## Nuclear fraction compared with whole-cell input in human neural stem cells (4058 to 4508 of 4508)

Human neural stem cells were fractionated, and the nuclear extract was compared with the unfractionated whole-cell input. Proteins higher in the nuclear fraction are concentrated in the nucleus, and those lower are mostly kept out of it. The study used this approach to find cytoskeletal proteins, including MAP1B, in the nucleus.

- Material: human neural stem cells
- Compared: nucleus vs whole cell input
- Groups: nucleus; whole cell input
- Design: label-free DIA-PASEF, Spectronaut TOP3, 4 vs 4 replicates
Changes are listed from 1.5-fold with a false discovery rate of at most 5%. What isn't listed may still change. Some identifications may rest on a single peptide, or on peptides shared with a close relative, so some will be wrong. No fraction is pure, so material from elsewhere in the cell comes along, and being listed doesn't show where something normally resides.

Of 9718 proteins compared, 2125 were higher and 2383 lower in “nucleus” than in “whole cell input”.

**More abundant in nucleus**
MICA: 1.6×, 4/4 agree, q=0.04; FEN1: 1.6×, 4/4 agree, q=0.03; SCAMP4: 1.6×, 4/4 agree, q=0.01; CMSS1: 1.6×, 4/4 agree, q=0.01; LENG1: 1.6×, 4/4 agree, q=0.005; RECQL4: 1.6×, 4/4 agree, q=0.01; MSH2: 1.6×, 4/4 agree, q=0.02; MEF2D: 1.6×, 4/4 agree, q=0.03; AGPAT1: 1.6×, 4/4 agree, q=0.02.
CD276: 1.6×, 4/4 agree, q=0.03; WEE1: 1.6×, 4/4 agree, q=0.01; DIS3L: 1.6×, 4/4 agree, q=0.02; NFKBIL1: 1.6×, 4/4 agree, q=0.02; WDR53: 1.6×, 4/4 agree, q=0.05; AHI1: 1.6×, 4/4 agree, q=0.04; COL5A2: 1.6×, 4/4 agree, q=0.01; CD320: 1.6×, 4/4 agree, q=0.02; C16orf87: 1.6×, 4/4 agree, q=0.02.
CEP290: 1.6×, 4/4 agree, q=0.05; CD81: 1.6×, 4/4 agree, q=0.02; CCDC82: 1.6×, 4/4 agree, q=0.04; B9D2: 1.6×, 4/4 agree, q=0.03; MMTAG2: 1.6×, 4/4 agree, q=0.007; KNOP1: 1.6×, 4/4 agree, q=0.005; STX1B: 1.6×, 4/4 agree, q=0.03; HSBP1: 1.6×, 4/4 agree, q=0.03; ZSCAN26: 1.6×, 4/4 agree, q=0.05.
HVCN1: 1.6×, 4/4 agree, q=0.02; PIAS3: 1.6×, 4/4 agree, q=0.04; LRRC4B: 1.6×, 4/4 agree, q=0.02; PDZD11: 1.6×, 4/4 agree, q=0.02; GRWD1: 1.6×, 4/4 agree, q=0.005; ZNF189: 1.6×, 4/4 agree, q=0.01; CHIC2: 1.6×, 4/4 agree, q=0.03; CADM3: 1.6×, 4/4 agree, q=0.05; CD200: 1.6×, 4/4 agree, q=0.02.
POLE2: 1.6×, 4/4 agree, q=0.02; STEEP1: 1.6×, 4/4 agree, q=0.006; POLR2F: 1.6×, 4/4 agree, q=0.03; EP300: 1.6×, 4/4 agree, q=0.008; FNDC10: 1.6×, 4/4 agree, q=0.03; BCKDK: 1.6×, 4/4 agree, q=0.03; CWF19L1: 1.6×, 4/4 agree, q=0.02; C9orf78: 1.6×, 4/4 agree, q=0.03; ERGIC3: 1.6×, 4/4 agree, q=0.04.
BYSL: 1.6×, 4/4 agree, q=0.01; ITPKB: 1.6×, 4/4 agree, q=0.02; TATDN2: 1.6×, 4/4 agree, q=0.03; CCNT1: 1.6×, 4/4 agree, q=0.02; DIXDC1: 1.6×, 4/4 agree, q=0.02; MKRN2: 1.6×, 4/4 agree, q=0.02; KPNA3: 1.6×, 4/4 agree, q=0.005; HDAC6: 1.6×, 4/4 agree, q=0.008; CAMLG: 1.6×, 4/4 agree, q=0.01.
NUP93: 1.6×, 4/4 agree, q=0.04; CTR9: 1.6×, 4/4 agree, q=0.02; FYN: 1.6×, 4/4 agree, q=0.01; PLEKHJ1: 1.6×, 4/4 agree, q=0.05; RNF145: 1.6×, 4/4 agree, q=0.02; GPC6: 1.6×, 4/4 agree, q=0.007; ZNF121: 1.6×, 4/4 agree, q=0.04; USP47: 1.6×, 4/4 agree, q=0.02; CPSF3: 1.6×, 4/4 agree, q=0.02.
FN3K: 1.6×, 4/4 agree, q=0.007; RAP2B: 1.6×, 4/4 agree, q=0.04; PSD3: 1.6×, 4/4 agree, q=0.03; MIOS: 1.6×, 4/4 agree, q=0.005; SEMA4B: 1.6×, 4/4 agree, q=0.04; MTREX: 1.6×, 4/4 agree, q=0.02; TM2D1: 1.6×, 4/4 agree, q=0.02; GIPC1: 1.6×, 4/4 agree, q=0.02; DNAJC6: 1.6×, 3/3 agree, q=0.04.
MTG1: 1.6×, 4/4 agree, q=0.03; LACTB: 1.6×, 4/4 agree, q=0.02; ADAM15: 1.6×, 4/4 agree, q=0.02; TBL1Y: 1.5×, 4/4 agree, q=0.02; JUP: 1.5×, 4/4 agree, q=0.03; ZNF84: 1.5×, 4/4 agree, q=0.04; SENP2: 1.5×, 4/4 agree, q=0.04; SLC2A12: 1.5×, 4/4 agree, q=0.04; ZNF708: 1.5×, 4/4 agree, q=0.04.
C1orf43: 1.5×, 4/4 agree, q=0.03; SLC43A2: 1.5×, 4/4 agree, q=0.04; TMEM260: 1.5×, 4/4 agree, q=0.04; RUVBL1: 1.5×, 4/4 agree, q=0.01; TMEM47: 1.5×, 4/4 agree, q=0.05; SHPRH: 1.5×, 4/4 agree, q=0.02; MITD1: 1.5×, 4/4 agree, q=0.01; DHX38: 1.5×, 4/4 agree, q=0.03; SYNE2: 1.5×, 4/4 agree, q=0.01.
IWS1: 1.5×, 4/4 agree, q=0.01; SLC7A5: 1.5×, 4/4 agree, q=0.04; FRA10AC1: 1.5×, 4/4 agree, q=0.01; FZR1: 1.5×, 4/4 agree, q=0.04; SLC6A9: 1.5×, 4/4 agree, q=0.04; EIF2S2: 1.5×, 4/4 agree, q=0.05; CSNK2A2: 1.5×, 4/4 agree, q=0.02; CDCA3: 1.5×, 4/4 agree, q=0.02; DARS2: 1.5×, 4/4 agree, q=0.04.
TXLNA: 1.5×, 4/4 agree, q=0.04; AKAP8: 1.5×, 4/4 agree, q=0.01; ATP2B4: 1.5×, 4/4 agree, q=0.05; CDC73: 1.5×, 4/4 agree, q=0.02; SLC20A2: 1.5×, 4/4 agree, q=0.05; SUB1: 1.5×, 4/4 agree, q=0.02; RUVBL2: 1.5×, 4/4 agree, q=0.008; TACO1: 1.5×, 4/4 agree, q=0.01; B3GALNT2: 1.5×, 4/4 agree, q=0.03.
GPRC5C: 1.5×, 4/4 agree, q=0.01; PMEL: 1.5×, 4/4 agree, q=0.02; TUB: 1.5×, 4/4 agree, q=0.03; MED13: 1.5×, 4/4 agree, q=0.03; SND1: 1.5×, 4/4 agree, q=0.02; PTPRJ: 1.5×, 4/4 agree, q=0.04; RBM27: 1.5×, 4/4 agree, q=0.03; NAA20: 1.5×, 4/4 agree, q=0.02; CNNM3: 1.5×, 4/4 agree, q=0.03.
SBK1: 1.5×, 4/4 agree, q=0.05; LMNB1: 1.5×, 4/4 agree, q=0.03; ZNF32: 1.5×, 4/4 agree, q=0.02; GNG2: 1.5×, 4/4 agree, q=0.03; DHX16: 1.5×, 4/4 agree, q=0.01; SMAD3: 1.5×, 4/4 agree, q=0.02; GCC1: 1.5×, 4/4 agree, q=0.03; SLC35C2: 1.5×, 4/4 agree, q=0.02; RFC2: 1.5×, 4/4 agree, q=0.01.
RPLP1: 1.5×, 4/4 agree, q=0.05; SYT5: 1.5×, 4/4 agree, q=0.03; GON4L: 1.5×, 4/4 agree, q=0.02; TMX3: 1.5×, 4/4 agree, q=0.02; THAP10: 1.5×, 4/4 agree, q=0.02; NARS1: 1.5×, 4/4 agree, q=0.02.

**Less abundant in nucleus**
RHPN2: 1.7×, 4/4 agree, q=0.005; CXorf38: 1.7×, 4/4 agree, q=0.01; FHL3: 1.7×, 4/4 agree, q=0.01; COPS5: 1.7×, 4/4 agree, q=0.03; PABPC1: 1.7×, 4/4 agree, q=0.006; TMF1: 1.7×, 4/4 agree, q=0.01; PRRC2A: 1.7×, 4/4 agree, q=0.02; CACYBP: 1.7×, 4/4 agree, q=0.01; RPS24: 1.7×, 4/4 agree, q=0.004; PRMT6: 1.7×, 4/4 agree, q=0.03; SLC25A11: 1.7×, 4/4 agree, q=0.003; SMPD1: 1.7×, 4/4 agree, q=0.03; PCCA: 1.7×, 4/4 agree, q=0.03; TXNL1: 1.7×, 4/4 agree, q=0.04; SPATA1: 1.7×, 3/3 agree, q=0.006; NAA10: 1.7×, 4/4 agree, q=0.02; P4HTM: 1.7×, 4/4 agree, q=0.01; METTL25: 1.7×, 4/4 agree, q=0.01; SCO1: 1.7×, 4/4 agree, q=0.01.
CLINT1: 1.7×, 4/4 agree, q=0.006; EIF2B2: 1.7×, 4/4 agree, q=0.007; NDUFA13: 1.7×, 4/4 agree, q=0.02; AP3D1: 1.7×, 4/4 agree, q=0.03; RAB1A: 1.7×, 4/4 agree, q=0.002; RNPEPL1: 1.7×, 4/4 agree, q=0.01; EIF4G3: 1.7×, 4/4 agree, q=0.03; PLD3: 1.7×, 4/4 agree, q=0.02; OSGEPL1: 1.7×, 4/4 agree, q=0.007; IQCB1: 1.7×, 4/4 agree, q=0.007; SCYL2: 1.7×, 4/4 agree, q=0.01; TIMM17B: 1.7×, 4/4 agree, q=0.02; RBFA: 1.7×, 3/3 agree, q=0.02; NCAPH: 1.7×, 4/4 agree, q=0.02; PIP4K2B: 1.7×, 4/4 agree, q=0.03; WDR44: 1.7×, 4/4 agree, q=0.03; GARRE1: 1.7×, 4/4 agree, q=0.02; TBC1D22B: 1.7×, 4/4 agree, q=0.03; ARFGAP3: 1.7×, 4/4 agree, q=0.04.
RPL35: 1.7×, 4/4 agree, q=0.01; TTC19: 1.7×, 4/4 agree, q=0.01; ABCA2: 1.7×, 4/4 agree, q=0.004; CHEK2: 1.7×, 4/4 agree, q=0.01; ASPM: 1.7×, 4/4 agree, q=0.003; STON1: 1.7×, 4/4 agree, q=0.01; ETNK1: 1.7×, 4/4 agree, q=0.02; HEATR5A: 1.7×, 4/4 agree, q=0.02; TIMM10B: 1.7×, 4/4 agree, q=0.02; GTF2F2: 1.7×, 4/4 agree, q=0.01; SPC24: 1.7×, 4/4 agree, q=0.02; VPS13A: 1.7×, 4/4 agree, q=0.02; OTUD5: 1.7×, 4/4 agree, q=0.03; KATNAL1: 1.7×, 4/4 agree, q=0.03; UQCRC2: 1.7×, 4/4 agree, q=0.01; DVL2: 1.7×, 4/4 agree, q=0.01; MRPL54: 1.7×, 4/4 agree, q=0.04; PDCL: 1.7×, 4/4 agree, q=0.03; DPCD: 1.7×, 4/4 agree, q=0.02.
MRPL48: 1.7×, 4/4 agree, q=0.02; NDUFB8: 1.7×, 4/4 agree, q=0.02; DCTN6: 1.7×, 4/4 agree, q=0.008; GPX4: 1.7×, 4/4 agree, q=0.03; RECQL5: 1.7×, 4/4 agree, q=0.006; PHB1: 1.7×, 4/4 agree, q=0.01; EML4: 1.7×, 4/4 agree, q=0.03; RNF185: 1.7×, 4/4 agree, q=0.02; SLC25A5: 1.7×, 4/4 agree, q=0.01; KGD4: 1.7×, 4/4 agree, q=0.004; MCL1: 1.7×, 4/4 agree, q=0.02; RPL26L1: 1.7×, 4/4 agree, q=0.005; TUBGCP6: 1.7×, 4/4 agree, q=0.02; CUL5: 1.7×, 4/4 agree, q=0.02; UXT: 1.7×, 4/4 agree, q=0.03; ARRB1: 1.7×, 4/4 agree, q=0.04; PIH1D1: 1.7×, 4/4 agree, q=0.03; RANBP6: 1.7×, 4/4 agree, q=0.004; MEA1: 1.7×, 4/4 agree, q=0.006.
MFSD14B: 1.7×, 4/4 agree, q=0.03; KIFBP: 1.7×, 4/4 agree, q=0.04; RALGAPB: 1.7×, 4/4 agree, q=0.01; AP3B1: 1.7×, 4/4 agree, q=0.02; MTMR2: 1.7×, 4/4 agree, q=0.007; TMEM87A: 1.7×, 4/4 agree, q=0.01; PRKAA1: 1.7×, 4/4 agree, q=0.01; UQCRQ: 1.7×, 4/4 agree, q=0.02; PCNA: 1.7×, 4/4 agree, q=0.02; MTCL2: 1.7×, 4/4 agree, q=0.02; RPL18A: 1.7×, 4/4 agree, q=0.004; POLRMT: 1.7×, 4/4 agree, q=0.03; DNAAF10: 1.7×, 4/4 agree, q=0.02; FBXO22: 1.7×, 4/4 agree, q=0.04; NECAP2: 1.7×, 4/4 agree, q=0.008; SPAG5: 1.7×, 4/4 agree, q=0.01; NDUFB5: 1.7×, 4/4 agree, q=0.02; MAPK7: 1.7×, 4/4 agree, q=0.03; HUNK: 1.7×, 3/3 agree, q=0.05.
RPL6: 1.7×, 4/4 agree, q=0.007; MRPL20: 1.6×, 4/4 agree, q=0.04; IQGAP3: 1.6×, 4/4 agree, q=0.02; MALSU1: 1.6×, 4/4 agree, q=0.01; LAMTOR4: 1.6×, 4/4 agree, q=0.007; PCCB: 1.6×, 4/4 agree, q=0.05; RPAP3: 1.6×, 4/4 agree, q=0.01; SUMF1: 1.6×, 3/3 agree, q=0.03; OTUD7B: 1.6×, 4/4 agree, q=0.03; SDHD: 1.6×, 4/4 agree, q=0.01; USP10: 1.6×, 4/4 agree, q=0.008; CASP9: 1.6×, 4/4 agree, q=0.04; BCKDHB: 1.6×, 4/4 agree, q=0.02; WASHC5: 1.6×, 4/4 agree, q=0.03; PEDS1: 1.6×, 4/4 agree, q=0.02; PITHD1: 1.6×, 4/4 agree, q=0.03; NDUFB1: 1.6×, 4/4 agree, q=0.04; HPS3: 1.6×, 4/4 agree, q=0.01; NCAPD2: 1.6×, 4/4 agree, q=0.01.
ZER1: 1.6×, 4/4 agree, q=0.03; EDEM3: 1.6×, 4/4 agree, q=0.02; FAM161A: 1.6×, 4/4 agree, q=0.02; ATP6V1F: 1.6×, 4/4 agree, q=0.006; IRF2BP1: 1.6×, 4/4 agree, q=0.01; MRPS31: 1.6×, 4/4 agree, q=0.007; POLDIP2: 1.6×, 4/4 agree, q=0.03; STRIP1: 1.6×, 4/4 agree, q=0.007; C1orf198: 1.6×, 4/4 agree, q=0.05; MRPS6: 1.6×, 4/4 agree, q=0.01; FARSB: 1.6×, 4/4 agree, q=0.02; PRIM1: 1.6×, 4/4 agree, q=0.03; SLC35A4: 1.6×, 4/4 agree, q=0.02; PTCD3: 1.6×, 4/4 agree, q=0.01; GABARAP: 1.6×, 4/4 agree, q=0.02; COPS6: 1.6×, 4/4 agree, q=0.04; SLC25A12: 1.6×, 4/4 agree, q=0.02; MRPS23: 1.6×, 4/4 agree, q=0.006; GAK: 1.6×, 4/4 agree, q=0.01.
SLC25A1: 1.6×, 4/4 agree, q=0.006; TUBAL3: 1.6×, 4/4 agree, q=0.04; PEX1: 1.6×, 4/4 agree, q=0.05; POGK: 1.6×, 4/4 agree, q=0.04; DCAF16: 1.6×, 4/4 agree, q=0.02; MRPS22: 1.6×, 4/4 agree, q=0.008; HACE1: 1.6×, 4/4 agree, q=0.03; NAA50: 1.6×, 4/4 agree, q=0.03; IST1: 1.6×, 4/4 agree, q=0.03; MTIF2: 1.6×, 4/4 agree, q=0.02; ARHGEF16: 1.6×, 4/4 agree, q=0.03; SARM1: 1.6×, 4/4 agree, q=0.006; CD2AP: 1.6×, 4/4 agree, q=0.04; CCDC51: 1.6×, 4/4 agree, q=0.02; RPL3: 1.6×, 4/4 agree, q=0.003; RPS15A: 1.6×, 4/4 agree, q=0.004; ROBO1: 1.6×, 4/4 agree, q=0.02; ATP5MJ: 1.6×, 4/4 agree, q=0.02; PRR14: 1.6×, 4/4 agree, q=0.005.
MT-ND2: 1.6×, 4/4 agree, q=0.03; TP53RK: 1.6×, 4/4 agree, q=0.02; MRPL47: 1.6×, 4/4 agree, q=0.03; CNOT8: 1.6×, 4/4 agree, q=0.009; DYNC2H1: 1.6×, 4/4 agree, q=0.02; RAPGEF1: 1.6×, 4/4 agree, q=0.006; COX11: 1.6×, 4/4 agree, q=0.04; HSCB: 1.6×, 3/3 agree, q=0.04; AKTIP: 1.6×, 4/4 agree, q=0.04; EIPR1: 1.6×, 4/4 agree, q=0.02; ITFG2: 1.6×, 4/4 agree, q=0.02; ABCB7: 1.6×, 4/4 agree, q=0.01; SRP72: 1.6×, 4/4 agree, q=0.007; RALBP1: 1.6×, 4/4 agree, q=0.02; RHOA: 1.6×, 4/4 agree, q=0.006; CYHR1: 1.6×, 4/4 agree, q=0.02; ELOC: 1.6×, 4/4 agree, q=0.01; BECN1: 1.6×, 4/4 agree, q=0.02; ZBED1: 1.6×, 4/4 agree, q=0.02.
TRNAU1AP: 1.6×, 4/4 agree, q=0.01; HPS6: 1.6×, 4/4 agree, q=0.009; DIAPH2: 1.6×, 4/4 agree, q=0.04; PGGHG: 1.6×, 3/3 agree, q=0.04; PPP1R3F: 1.6×, 4/4 agree, q=0.04; EXOC2: 1.6×, 4/4 agree, q=0.02; FARSA: 1.6×, 4/4 agree, q=0.01; MAPKAPK2: 1.6×, 4/4 agree, q=0.04; ABCE1: 1.6×, 4/4 agree, q=0.03; IMMT: 1.6×, 4/4 agree, q=0.05; MRPL22: 1.6×, 4/4 agree, q=0.02; IQSEC1: 1.6×, 4/4 agree, q=0.05; SNAP91: 1.6×, 4/4 agree, q=0.01; CACUL1: 1.6×, 4/4 agree, q=0.02; TXNIP: 1.6×, 4/4 agree, q=0.03; TTK: 1.6×, 4/4 agree, q=0.01; HSD17B8: 1.6×, 4/4 agree, q=0.04; RPL19: 1.6×, 4/4 agree, q=0.02; PRKCG: 1.6×, 4/4 agree, q=0.04.
YIPF4: 1.6×, 4/4 agree, q=0.01; ASL: 1.6×, 4/4 agree, q=0.02; SEPTIN10: 1.6×, 4/4 agree, q=0.04; MAPK3: 1.6×, 4/4 agree, q=0.01; RMC1: 1.6×, 4/4 agree, q=0.03; RPL34: 1.6×, 4/4 agree, q=0.01; F8: 1.6×, 4/4 agree, q=0.02; CHST14: 1.6×, 4/4 agree, q=0.02; GTPBP10: 1.6×, 4/4 agree, q=0.04; TRUB1: 1.6×, 4/4 agree, q=0.05; SLC26A11: 1.6×, 4/4 agree, q=0.02; TSEN15: 1.6×, 4/4 agree, q=0.02; GATD1: 1.6×, 4/4 agree, q=0.03; SFT2D3: 1.6×, 4/4 agree, q=0.01; FBXO3: 1.6×, 4/4 agree, q=0.03; TMEM230: 1.6×, 4/4 agree, q=0.007; NUDT12: 1.6×, 4/4 agree, q=0.04; PDE7A: 1.6×, 4/4 agree, q=0.03; OXA1L: 1.6×, 4/4 agree, q=0.02.
GEMIN2: 1.6×, 4/4 agree, q=0.04; PDPK1: 1.6×, 4/4 agree, q=0.03; TTC28: 1.6×, 4/4 agree, q=0.01; PDCD6: 1.6×, 4/4 agree, q=0.01; GALNT2: 1.6×, 4/4 agree, q=0.02; INPP4A: 1.6×, 4/4 agree, q=0.05; MRPL38: 1.6×, 4/4 agree, q=0.02; GSTM1: 1.6×, 4/4 agree, q=0.04; RPL26: 1.6×, 4/4 agree, q=0.009; LNPK: 1.6×, 4/4 agree, q=0.008; GORAB: 1.6×, 4/4 agree, q=0.03; RPL5: 1.6×, 4/4 agree, q=0.005; USP30: 1.6×, 4/4 agree, q=0.01; BBS1: 1.6×, 4/4 agree, q=0.04; NDUFS5: 1.6×, 4/4 agree, q=0.03; RPS10: 1.6×, 4/4 agree, q=0.01; TSG101: 1.6×, 4/4 agree, q=0.02; TAB1: 1.6×, 4/4 agree, q=0.008; PCM1: 1.6×, 4/4 agree, q=0.01.
MRPS25: 1.6×, 4/4 agree, q=0.01; DICER1: 1.6×, 4/4 agree, q=0.04; MRPS7: 1.6×, 4/4 agree, q=0.008; PCYT1A: 1.6×, 4/4 agree, q=0.02; HEATR3: 1.6×, 4/4 agree, q=0.02; ROCK2: 1.6×, 4/4 agree, q=0.04; IPO8: 1.6×, 4/4 agree, q=0.005; MRPS27: 1.6×, 4/4 agree, q=0.007; RPS25: 1.6×, 4/4 agree, q=0.01; COLGALT2: 1.6×, 4/4 agree, q=0.03; SNX19: 1.6×, 4/4 agree, q=0.03; SRP54: 1.6×, 4/4 agree, q=0.04; SDHA: 1.6×, 4/4 agree, q=0.05; SRP68: 1.6×, 4/4 agree, q=0.007; PPP2R2D: 1.6×, 4/4 agree, q=0.03; ALG11: 1.6×, 4/4 agree, q=0.04; TSR1: 1.6×, 4/4 agree, q=0.009; NDUFAF3: 1.6×, 4/4 agree, q=0.03; TMED2: 1.6×, 4/4 agree, q=0.01.
RICTOR: 1.6×, 4/4 agree, q=0.03; DNAJC7: 1.6×, 4/4 agree, q=0.02; RPL10A: 1.6×, 4/4 agree, q=0.01; CCP110: 1.6×, 4/4 agree, q=0.04; FANCG: 1.6×, 4/4 agree, q=0.04; ACAA1: 1.6×, 4/4 agree, q=0.01; MTHFR: 1.6×, 4/4 agree, q=0.04; CCDC43: 1.6×, 4/4 agree, q=0.04; CEP97: 1.6×, 4/4 agree, q=0.03; RPS17: 1.5×, 4/4 agree, q=0.006; DNMBP: 1.5×, 4/4 agree, q=0.02; BCKDHA: 1.5×, 4/4 agree, q=0.03; ATP6V1G2: 1.5×, 4/4 agree, q=0.05; SLC30A9: 1.5×, 4/4 agree, q=0.03; HDLBP: 1.5×, 4/4 agree, q=0.02; FASTKD2: 1.5×, 4/4 agree, q=0.01; VPS26B: 1.5×, 4/4 agree, q=0.03; MAP3K20: 1.5×, 4/4 agree, q=0.03; RPL27: 1.5×, 4/4 agree, q=0.005.
CFAP410: 1.5×, 4/4 agree, q=0.03; DCTN4: 1.5×, 4/4 agree, q=0.02; BCAR3: 1.5×, 3/3 agree, q=0.04; ASF1B: 1.5×, 4/4 agree, q=0.007; NDUFV2: 1.5×, 4/4 agree, q=0.02; PHB2: 1.5×, 4/4 agree, q=0.02; NKIRAS2: 1.5×, 4/4 agree, q=0.02; TOMM70: 1.5×, 4/4 agree, q=0.04; VARS2: 1.5×, 4/4 agree, q=0.04; PDHB: 1.5×, 4/4 agree, q=0.02; DHX29: 1.5×, 4/4 agree, q=0.02; SH3GL1: 1.5×, 4/4 agree, q=0.04; MRPL35: 1.5×, 4/4 agree, q=0.03; EIF4G2: 1.5×, 4/4 agree, q=0.02; WDR7: 1.5×, 4/4 agree, q=0.03; MT-CO2: 1.5×, 4/4 agree, q=0.04; PIP5K1C: 1.5×, 4/4 agree, q=0.02; ATP5MG: 1.5×, 4/4 agree, q=0.02; ZNF274: 1.5×, 4/4 agree, q=0.05.
POLD1: 1.5×, 4/4 agree, q=0.03; MRPS34: 1.5×, 4/4 agree, q=0.007; PEX19: 1.5×, 4/4 agree, q=0.04; CD99: 1.5×, 4/4 agree, q=0.03; WDTC1: 1.5×, 4/4 agree, q=0.04; MAN1A2: 1.5×, 4/4 agree, q=0.03; FBXO17: 1.5×, 4/4 agree, q=0.04; GALNT1: 1.5×, 4/4 agree, q=0.01; MAN2C1: 1.5×, 4/4 agree, q=0.04; MON1B: 1.5×, 4/4 agree, q=0.03; COLGALT1: 1.5×, 4/4 agree, q=0.02; MTNAP1: 1.5×, 4/4 agree, q=0.01; TIMMDC1: 1.5×, 4/4 agree, q=0.02; FAAP100: 1.5×, 4/4 agree, q=0.04; LYRM4: 1.5×, 4/4 agree, q=0.04; FAM91A1: 1.5×, 4/4 agree, q=0.02; ANKHD1: 1.5×, 4/4 agree, q=0.05; MICOS10: 1.5×, 4/4 agree, q=0.03; KTI12: 1.5×, 4/4 agree, q=0.04.
IKBKG: 1.5×, 4/4 agree, q=0.03; MRPL57: 1.5×, 4/4 agree, q=0.04; ITPR2: 1.5×, 4/4 agree, q=0.04; MSRA: 1.5×, 4/4 agree, q=0.05; TARS2: 1.5×, 4/4 agree, q=0.009; DYM: 1.5×, 4/4 agree, q=0.03; TRMT112: 1.5×, 4/4 agree, q=0.01; SDHC: 1.5×, 4/4 agree, q=0.03; MYO9A: 1.5×, 4/4 agree, q=0.02; NUFIP2: 1.5×, 4/4 agree, q=0.03; DUS3L: 1.5×, 4/4 agree, q=0.03; TMEM165: 1.5×, 4/4 agree, q=0.04; TMED4: 1.5×, 4/4 agree, q=0.03; VPS51: 1.5×, 4/4 agree, q=0.02; SNX15: 1.5×, 4/4 agree, q=0.02.